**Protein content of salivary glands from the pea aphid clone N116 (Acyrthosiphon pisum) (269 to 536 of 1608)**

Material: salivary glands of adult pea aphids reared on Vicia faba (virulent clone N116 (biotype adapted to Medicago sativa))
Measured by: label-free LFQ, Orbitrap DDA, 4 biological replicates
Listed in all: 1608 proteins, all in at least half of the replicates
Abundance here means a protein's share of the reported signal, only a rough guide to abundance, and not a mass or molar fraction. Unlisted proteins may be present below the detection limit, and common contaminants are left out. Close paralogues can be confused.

gene_or_accession	description	share (%)	seen_in
ACPISUM_010594-T2	protein dj-1beta-like isoform X1	0.074	4/4
ACPISUM_009104-T1	GTP-binding nuclear protein Ran	0.074	4/4
ACPISUM_019119-T1	rab GDP dissociation inhibitor alpha	0.074	4/4
ACPISUM_004883-T1	60S ribosomal protein L32	0.073	4/4
ACPISUM_023425-T1	spectrin alpha chain isoform X1	0.073	4/4
ACPISUM_006629-T1	bifunctional endo-1,4-beta-xylanase XylA-like	0.072	4/4
ACPISUM_010501-T1	electron transfer flavoprotein subunit beta	0.072	4/4
ACPISUM_021378-T1	probable phospholipid hydroperoxide glutathione peroxidase isoform X1	0.072	4/4
ACPISUM_012915-T1	60S ribosomal protein L6	0.072	4/4
ACPISUM_011962-T1	heterogeneous nuclear ribonucleoprotein 87F-like isoform X1	0.072	4/4
ACPISUM_021231-T1	protein D3-like isoform X1	0.071	4/4
ACPISUM_006676-T1	glycogen [starch] synthase	0.071	4/4
ACPISUM_017388-T1	uncharacterized protein LOC103309964	0.07	4/4
ACPISUM_027364-T1	membrane-associated progesterone receptor component 2-like	0.07	4/4
ACPISUM_009128-T1	proliferation-associated protein 2G4	0.069	4/4
ACPISUM_023389-T1	Y-box factor homolog isoform X1	0.069	4/4
ACPISUM_011193-T1	Ras-related protein Rab-1A	0.069	4/4
ACPISUM_010101-T1	aspartate aminotransferase, mitochondrial	0.069	4/4
ACPISUM_003748-T1	60S ribosomal protein L35a	0.069	4/4
ACPISUM_022096-T1	GTP-binding protein SAR1b	0.068	4/4
ACPISUM_007231-T1	fatty acid-binding protein, muscle-like isoform X1	0.068	4/4
ACPISUM_011063-T1	enoyl-CoA hydratase, mitochondrial	0.068	4/4
ACPISUM_006017-T1	60S ribosomal protein L27a	0.067	4/4
ACPISUM_005395-T1	cytochrome c oxidase subunit 6A1, mitochondrial-like	0.067	4/4
ACPISUM_011210-T1	myosin regulatory light chain 2	0.067	4/4
ACPISUM_020198-T1	probable cyclin-dependent serine/threonine-protein kinase DDB_G0292550	0.066	4/4
ACPISUM_003232-T1	vigilin	0.066	4/4
ACPISUM_015097-T1	uncharacterized protein LOC103309664, partial	0.066	4/4
ACPISUM_012101-T1	60S ribosomal protein L36	0.065	4/4
ACPISUM_029586-T2	ornithine aminotransferase, mitochondrial	0.065	4/4
ACPISUM_018523-T2	60S ribosomal protein L9	0.064	4/4
ACPISUM_024482-T1	fumarate hydratase, mitochondrial-like	0.064	4/4
ACPISUM_005456-T1	heterogeneous nuclear ribonucleoprotein K	0.064	4/4
ACPISUM_010710-T1	very long-chain-fatty-acid--CoA ligase bubblegum-like	0.064	4/4
ACPISUM_000894-T1	Allergenic protein Tha p 2	0.064	4/4
ACPISUM_007283-T1	glycogenin-1 isoform X1	0.064	4/4
ACPISUM_029880-T2	60S ribosomal protein L12	0.064	4/4
ACPISUM_008551-T1	muscle-specific protein 20	0.063	4/4
ACPISUM_005985-T1	60S acidic ribosomal protein P2-like	0.063	3/4
ACPISUM_007733-T1	aldo-keto reductase family 1 member B10-like	0.063	4/4
ACPISUM_020764-T1	phosphoglucomutase-2	0.063	4/4
ACPISUM_019739-T1	60S ribosomal protein L11	0.063	4/4
ACPISUM_002941-T1	cuticle protein 19.8-like	0.063	4/4
ACPISUM_014276-T1	alpha,alpha-trehalose-phosphate synthase	0.062	4/4
ACPISUM_011819-T1	neuroplastin isoform X1	0.062	4/4
ACPISUM_022899-T1	heat shock 70 kDa protein 4	0.062	4/4
ACPISUM_004836-T2	filamin-A isoform X2	0.062	4/4
ACPISUM_015177-T1	apolipophorins	0.062	4/4
ACPISUM_008024-T1	trifunctional enzyme subunit beta, mitochondrial	0.062	4/4
ACPISUM_007729-T2	40S ribosomal protein S27	0.062	4/4
ACPISUM_020208-T1	odorant-binding protein 2	0.062	4/4
ACPISUM_020581-T1	60S ribosomal protein L7	0.062	4/4
ACPISUM_020190-T1	protein l(2)37Cc	0.061	4/4
ACPISUM_007911-T1	fatty acid synthase-like isoform X2	0.061	4/4
ACPISUM_017457-T1	trehalase-like isoform X1	0.061	4/4
ACPISUM_013726-T1	cytoplasmic aconitate hydratase-like	0.06	4/4
ACPISUM_005699-T1	aminopeptidase N isoform X1	0.06	4/4
ACPISUM_004319-T2	troponin I isoform X6	0.06	4/4
ACPISUM_015885-T1	microtubule-associated protein Jupiter-like isoform X2	0.06	4/4
ACPISUM_019186-T1	prolyl 4-hydroxylase subunit alpha-2-like isoform X1	0.06	4/4
ACPISUM_003746-T1	V-type proton ATPase subunit F	0.06	4/4
ACPISUM_001271-T1	moesin/ezrin/radixin homolog 1 isoform X2	0.059	4/4
ACPISUM_020367-T1	ubiquitin-like modifier-activating enzyme 1	0.059	4/4
ACPISUM_007295-T1	proteasome subunit alpha type-7-1	0.059	4/4
ACPISUM_015281-T1	flocculation protein FLO11	0.059	4/4
ACPISUM_001992-T1	cytochrome b-c1 complex subunit Rieske, mitochondrial	0.059	4/4
ACPISUM_007061-T1	cytochrome c	0.059	4/4
ACPISUM_022014-T1	40S ribosomal protein S17	0.059	4/4
ACPISUM_006128-T1	glyoxalase domain-containing protein 4	0.059	4/4
ACPISUM_019707-T1	heat shock 70 kDa protein cognate 2-like	0.058	4/4
ACPISUM_003482-T1	60S ribosomal protein L7a	0.058	4/4
ACPISUM_013405-T1	1,4-alpha-glucan-branching enzyme	0.058	4/4
ACPISUM_007115-T1	adhesive plaque matrix protein-like	0.058	4/4
ACPISUM_007804-T1	insulin-degrading enzyme isoform X1	0.058	4/4
ACPISUM_013119-T1	V-type proton ATPase 116 kDa subunit a isoform X1	0.058	4/4
ACPISUM_017686-T1	superoxide dismutase	0.058	4/4
ACPISUM_002021-T1	protein IWS1 homolog	0.058	4/4
ACPISUM_008190-T1	acetyl-CoA acetyltransferase, cytosolic	0.058	4/4
ACPISUM_015338-T1	60S ribosomal protein L34-like	0.058	4/4
ACPISUM_009860-T1	V-type proton ATPase subunit C	0.057	4/4
ACPISUM_008527-T1	4-hydroxybutyrate coenzyme A transferase	0.057	4/4
ACPISUM_009074-T1	T-complex protein 1 subunit zeta	0.057	4/4
ACPISUM_001155-T1	toll-interacting protein	0.057	4/4
ACPISUM_007062-T1	succinate dehydrogenase [ubiquinone] flavoprotein subunit, mitochondrial	0.057	4/4
ACPISUM_015790-T1	acetyl-CoA carboxylase isoform X3	0.057	4/4
ACPISUM_000533-T2	60S ribosomal protein L21	0.057	4/4
ACPISUM_004450-T2	tropomyosin isoform X8	0.057	4/4
ACPISUM_004561-T1	UTP--glucose-1-phosphate uridylyltransferase isoform X1	0.057	4/4
ACPISUM_004893-T1	heat shock 70 kDa protein cognate 5	0.057	4/4
ACPISUM_024092-T1	signal peptidase complex catalytic subunit SEC11A	0.056	4/4
ACPISUM_010480-T1	odorant binding protein 3	0.056	4/4
ACPISUM_024043-T1	succinate--CoA ligase	0.056	4/4
ACPISUM_018954-T1	putative OS-D-like protein	0.056	4/4
ACPISUM_019156-T1	glutathione S-transferase	0.056	4/4
ACPISUM_015333-T1	vesicle-associated membrane protein 2	0.056	4/4
ACPISUM_005769-T1	3-ketoacyl-CoA thiolase, mitochondrial	0.056	4/4
ACPISUM_007432-T1	ubiquilin-1	0.056	4/4
ACPISUM_008730-T1	omega-amidase NIT2	0.055	4/4
ACPISUM_000885-T1	2-oxoglutarate dehydrogenase, mitochondrial isoform X2	0.055	4/4
ACPISUM_029674-T1	aminopeptidase N	0.055	4/4
ACPISUM_002362-T1	ferritin subunit	0.055	4/4
ACPISUM_022064-T1	hydroxyacyl-coenzyme A dehydrogenase, mitochondrial-like	0.055	4/4
ACPISUM_017771-T1	cAMP-dependent protein kinase type I regulatory subunit isoform X2	0.055	4/4
ACPISUM_004366-T1	uncharacterized protein LOC100166422 precursor	0.054	4/4
ACPISUM_002945-T1	cuticle protein 19.8-like	0.054	4/4
ACPISUM_013089-T1	dnaJ homolog subfamily C member 3	0.054	4/4
ACPISUM_010994-T1	uncharacterized protein LOC100169303	0.054	4/4
ACPISUM_015458-T1	cytochrome c1, heme protein, mitochondrial-like	0.054	4/4
ACPISUM_012071-T1	eukaryotic translation initiation factor 3 subunit I	0.054	4/4
ACPISUM_029582-T1	probable methylmalonate-semialdehyde dehydrogenase [acylating], mitochondrial	0.054	4/4
ACPISUM_001245-T1	dihydropteridine reductase	0.053	4/4
ACPISUM_003551-T1	uncharacterized protein LOC100534636 precursor	0.053	4/4
ACPISUM_008547-T1	EH domain-containing protein 3	0.053	4/4
ACPISUM_011889-T1	heat shock 70 kDa protein cognate 4	0.053	4/4
ACPISUM_019928-T1	60S ribosomal protein L26	0.053	4/4
ACPISUM_022406-T1	protein translation factor SUI1 homolog	0.053	4/4
ACPISUM_002554-T1	spectrin beta chain isoform X3	0.053	4/4
ACPISUM_024876-T1	synaptosomal-associated protein 25 isoform X1	0.053	4/4
ACPISUM_027281-T1	Na(+)/H(+) exchange regulatory cofactor NHE-RF1	0.053	4/4
ACPISUM_015340-T1	60S ribosomal protein L22-like	0.053	4/4
ACPISUM_015284-T1	sulfhydryl oxidase 2	0.053	4/4
ACPISUM_001969-T1	thioredoxin-dependent peroxide reductase	0.053	4/4
ACPISUM_000102-T1	guanine nucleotide-binding protein G(I)/G(S)/G(T) subunit beta-1	0.052	4/4
ACPISUM_019069-T1	ubiquitin-like protein FUBI	0.051	2/4
ACPISUM_018272-T1	trifunctional enzyme subunit alpha, mitochondrial	0.051	4/4
ACPISUM_020740-T1	eukaryotic translation initiation factor 3 subunit J	0.051	4/4
ACPISUM_016308-T1	probable NADH dehydrogenase [ubiquinone] flavoprotein 2, mitochondrial	0.051	4/4
ACPISUM_018830-T1	40S ribosomal protein S14	0.051	4/4
ACPISUM_009845-T1	60S ribosomal protein L38	0.051	4/4
ACPISUM_011638-T1	cytochrome c oxidase subunit 5B, mitochondrial-like	0.051	4/4
ACPISUM_008857-T1	ADP-ribosylation factor 1	0.051	4/4
ACPISUM_012465-T1	serine hydroxymethyltransferase, cytosolic isoform X1	0.051	4/4
ACPISUM_010018-T1	40S ribosomal protein S26	0.051	4/4
ACPISUM_013256-T1	uncharacterized protein LOC100160727	0.051	4/4
ACPISUM_017614-T1	protein transport protein Sec23A	0.051	4/4
ACPISUM_004563-T1	acetyl-CoA acetyltransferase, mitochondrial	0.05	4/4
ACPISUM_020714-T1	fasciclin-1 isoform X1	0.05	4/4
ACPISUM_021956-T1	nucleolin 2-like	0.05	4/4
ACPISUM_004876-T1	transcriptional activator protein Pur-beta-B isoform X1	0.05	4/4
ACPISUM_022015-T2	UMP-CMP kinase-like	0.049	4/4
ACPISUM_023846-T1	insulin-like growth factor 2 mRNA-binding protein 1 isoform X4	0.049	4/4
ACPISUM_007384-T1	alanine aminotransferase 2-like isoform X2	0.049	4/4
ACPISUM_023514-T1	probable hydroxyacid-oxoacid transhydrogenase, mitochondrial	0.049	4/4
ACPISUM_002026-T1	40S ribosomal protein S19	0.049	4/4
ACPISUM_018165-T1	ubiquitin-fold modifier 1	0.049	4/4
ACPISUM_007614-T1	myofilin isoform a	0.048	3/4
ACPISUM_005878-T1	cytochrome c oxidase subunit 5A, mitochondrial	0.048	4/4
ACPISUM_000748-T1	circumsporozoite protein-like	0.048	4/4
ACPISUM_006075-T1		0.048	3/4
ACPISUM_028007-T1	uncharacterized protein LOC100159485 precursor	0.048	4/4
ACPISUM_022637-T1	puromycin-sensitive aminopeptidase isoform X1	0.048	4/4
ACPISUM_005707-T1	proteasome subunit alpha type-5	0.048	4/4
ACPISUM_008099-T1	60S ribosomal protein L15	0.047	4/4
ACPISUM_010794-T1	chloride intracellular channel exc-4 isoform X2	0.047	4/4
ACPISUM_023171-T1	stress-induced-phosphoprotein 1	0.047	4/4
ACPISUM_014070-T1	eukaryotic translation initiation factor 3 subunit H	0.047	4/4
ACPISUM_021545-T1	aminopeptidase N	0.047	4/4
ACPISUM_015365-T1	calnexin isoform X1	0.047	4/4
ACPISUM_007487-T1	uncharacterized protein LOC100160601 precursor	0.047	4/4
ACPISUM_005315-T1	40S ribosomal protein S6	0.046	4/4
ACPISUM_022196-T1	40S ribosomal protein S15Aa	0.046	4/4
ACPISUM_021546-T1	eukaryotic translation initiation factor 3 subunit B	0.046	4/4
ACPISUM_000367-T1	60S ribosomal protein L14	0.046	4/4
ACPISUM_013400-T1	vesicle-associated membrane protein-associated protein A	0.046	4/4
ACPISUM_013413-T1	1,4-alpha-glucan-branching enzyme	0.046	4/4
ACPISUM_017808-T1	putative peptidyl-prolyl cis-trans isomerase dodo	0.046	4/4
ACPISUM_009099-T1	uncharacterized protein LOC112598674 isoform X1	0.046	4/4
ACPISUM_006495-T1	dnaJ homolog shv	0.046	4/4
ACPISUM_011153-T1	partner of Y14 and mago	0.046	4/4
ACPISUM_002360-T1	ferritin heavy chain	0.046	4/4
ACPISUM_010941-T1	digestive cysteine proteinase 1	0.046	4/4
ACPISUM_015807-T1	glucose-6-phosphate 1-dehydrogenase isoform X1	0.046	4/4
ACPISUM_015643-T1	uncharacterized protein LOC100160747	0.046	4/4
ACPISUM_000833-T1	Krueppel homolog 2	0.046	4/4
ACPISUM_019391-T1	NADH dehydrogenase [ubiquinone] iron-sulfur protein 4, mitochondrial	0.045	4/4
ACPISUM_022756-T1	protein PFC0760c-like	0.045	4/4
ACPISUM_025168-T1	aminopeptidase N isoform X1	0.045	4/4
ACPISUM_012937-T1	spermidine synthase	0.045	4/4
ACPISUM_010252-T1	NHP2-like protein 1	0.045	4/4
ACPISUM_003471-T1	40S ribosomal protein S7-like	0.045	4/4
ACPISUM_012196-T1	annexin B9-like isoform X1	0.045	4/4
ACPISUM_010639-T1	far upstream element-binding protein 3 isoform X1	0.045	4/4
ACPISUM_004554-T1	60S ribosomal protein L13a	0.045	4/4
ACPISUM_022618-T1	alpha,alpha-trehalose-phosphate synthase	0.044	4/4
ACPISUM_012470-T1	T-complex protein 1 subunit epsilon	0.044	4/4
ACPISUM_011864-T1	glycerol-3-phosphate dehydrogenase, mitochondrial isoform X1	0.044	4/4
ACPISUM_008447-T1	26S protease regulatory subunit 10B	0.044	4/4
ACPISUM_005388-T1	superoxide dismutase	0.044	3/4
ACPISUM_015327-T1	26S proteasome non-ATPase regulatory subunit 14	0.044	4/4
ACPISUM_014406-T3	synapse-associated protein of 47 kDa isoform X1	0.044	4/4
ACPISUM_019279-T1	inositol monophosphatase 1	0.043	4/4
ACPISUM_006333-T1	probable nuclear transport factor 2 isoform X1	0.043	4/4
ACPISUM_013452-T1	26S protease regulatory subunit 6B	0.043	4/4
ACPISUM_024227-T1	plasma membrane calcium-transporting ATPase 2 isoform X1	0.043	4/4
ACPISUM_007893-T1	phosphate carrier protein, mitochondrial-like	0.043	4/4
ACPISUM_011523-T1		0.043	4/4
ACPISUM_017704-T1	catalase	0.043	4/4
ACPISUM_018177-T1	40S ribosomal protein S23	0.043	4/4
ACPISUM_019889-T1	26S protease regulatory subunit 7	0.043	4/4
ACPISUM_019123-T1	ubiquitin-conjugating enzyme E2 G1	0.043	4/4
ACPISUM_020062-T2	succinate-semialdehyde dehydrogenase, mitochondrial	0.043	4/4
ACPISUM_017254-T1	T-complex protein 1 subunit beta	0.043	4/4
ACPISUM_009436-T1	acyl-protein thioesterase 1-like	0.043	4/4
ACPISUM_010970-T2	muscle LIM protein Mlp84B-like isoform X1	0.042	4/4
ACPISUM_011405-T1	fragile X mental retardation syndrome-related protein 1 isoform X1	0.042	4/4
ACPISUM_015765-T1	succinate--CoA ligase	0.042	4/4
ACPISUM_024076-T1	ras GTPase-activating protein-binding protein 1	0.042	4/4
ACPISUM_005511-T1	60S ribosomal protein L23a	0.042	4/4
ACPISUM_023111-T1	1,5-anhydro-D-fructose reductase	0.042	4/4
ACPISUM_024392-T1	adenylate kinase	0.042	4/4
ACPISUM_018717-T1	ubiquitin-conjugating enzyme E2 variant 2	0.042	4/4
ACPISUM_010175-T1	60S ribosomal protein L44	0.042	4/4
ACPISUM_000186-T1	dihydrolipoyllysine-residue acetyltransferase component of pyruvate dehydrogenase complex, mitochondrial	0.042	4/4
ACPISUM_016115-T1	26S protease regulatory subunit 6A-B	0.042	4/4
ACPISUM_025471-T1	cathepsin L1	0.041	4/4
ACPISUM_008275-T1	protein PFC0760c isoform X2	0.041	4/4
ACPISUM_019407-T1	coatomer subunit zeta-1	0.041	4/4
ACPISUM_013939-T1	60S ribosomal protein L18a	0.041	4/4
ACPISUM_006950-T1	serine/threonine-protein phosphatase 2A 65 kDa regulatory subunit A alpha isoform	0.041	4/4
ACPISUM_010514-T1	T-complex protein 1 subunit delta	0.041	4/4
ACPISUM_023359-T1	flavin reductase (NADPH)	0.041	4/4
ACPISUM_013185-T1	uncharacterized protein LOC100302479	0.041	4/4
ACPISUM_011457-T1	invertebrate-type lysozyme 3-like	0.041	4/4
ACPISUM_023920-T1	V-type proton ATPase subunit D 1	0.041	4/4
ACPISUM_003055-T1	ribonuclease Oy	0.041	4/4
ACPISUM_018853-T1	NSFL1 cofactor p47	0.04	4/4
ACPISUM_013187-T1		0.04	4/4
ACPISUM_016185-T1	troponin C	0.04	3/4
ACPISUM_020265-T1	proteasome subunit alpha type-1	0.04	4/4
ACPISUM_002222-T2	serine protease 44-like	0.04	4/4
ACPISUM_021072-T1	eukaryotic translation initiation factor 3 subunit D	0.04	4/4
ACPISUM_002726-T1	upstream activation factor subunit spp27	0.04	4/4
ACPISUM_011956-T1	venom protease-like	0.04	4/4
ACPISUM_014803-T1	T-complex protein 1 subunit alpha	0.04	4/4
ACPISUM_022736-T1	protein-glutamate O-methyltransferase-like	0.039	4/4
ACPISUM_006028-T1	transmembrane emp24 domain-containing protein 2-like	0.039	4/4
ACPISUM_020927-T1	lysosomal aspartic protease	0.039	4/4
ACPISUM_000914-T1	40S ribosomal protein S13	0.039	4/4
ACPISUM_021851-T1	larval cuticle protein A3A	0.039	4/4
ACPISUM_013925-T2	RNA-binding protein lark isoform X1	0.039	4/4
ACPISUM_025200-T1	putative ATP synthase subunit f, mitochondrial	0.039	4/4
ACPISUM_016438-T1	reticulocalbin-2	0.038	4/4
ACPISUM_018439-T1	protein ERGIC-53	0.038	4/4
ACPISUM_017617-T1	cathepsin L-like isoform X1	0.038	4/4
ACPISUM_006085-T1	multifunctional protein ADE2	0.038	4/4
ACPISUM_010498-T1	ubiquitin-conjugating enzyme E2 L3	0.038	4/4
ACPISUM_029484-T1	F-actin-capping protein subunit alpha	0.038	4/4
ACPISUM_005944-T1	B-cell receptor-associated protein 31	0.038	4/4
ACPISUM_005723-T1	transmembrane emp24 domain-containing protein eca	0.038	4/4
ACPISUM_015306-T1	nascent polypeptide-associated complex subunit alpha	0.038	4/4
ACPISUM_011517-T1	protein hu-li tai shao isoform X1	0.038	4/4
ACPISUM_015330-T1	vesicle-associated membrane protein 2 isoform X1	0.038	4/4
ACPISUM_001609-T1	D-3-phosphoglycerate dehydrogenase	0.037	4/4
ACPISUM_024518-T1	lysosomal alpha-mannosidase-like	0.037	4/4
ACPISUM_007745-T1	delta-1-pyrroline-5-carboxylate synthase	0.037	4/4
ACPISUM_006981-T1	cytochrome c oxidase subunit 4 isoform 1, mitochondrial-like	0.037	4/4
ACPISUM_001901-T1	nucleolysin TIAR	0.037	4/4
ACPISUM_017063-T1	40S ribosomal protein S5	0.037	4/4
ACPISUM_022028-T1	thioredoxin-like protein 1	0.037	4/4
ACPISUM_020543-T1	ATP synthase subunit O, mitochondrial	0.037	4/4
ACPISUM_023738-T2	skin secretory protein xP2-like	0.037	3/4
ACPISUM_009633-T1	NADH dehydrogenase [ubiquinone] flavoprotein 1, mitochondrial	0.037	4/4
ACPISUM_017262-T1	uncharacterized protein LOC100160301 precursor	0.037	4/4
ACPISUM_001853-T1	adhesive plaque matrix protein-like	0.037	4/4
ACPISUM_020661-T1	peptide methionine sulfoxide reductase isoform X2	0.037	4/4
ACPISUM_018009-T1	surfeit locus protein 4 homolog	0.037	4/4
ACPISUM_002506-T1	isocitrate dehydrogenase	0.036	4/4
ACPISUM_015652-T1	uncharacterized protein LOC100167115	0.036	4/4